NCU01487, Uncharacterized protein, Neurospora crassa

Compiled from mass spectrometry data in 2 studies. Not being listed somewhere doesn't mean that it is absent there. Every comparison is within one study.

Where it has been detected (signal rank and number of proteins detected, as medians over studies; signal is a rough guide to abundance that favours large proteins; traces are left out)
mycelium | no. 1600 of 3600 (1 study)
cultured cells | no. 1700 of 2800 (1 study)
conidia | no. 2000 of 3600 (1 study)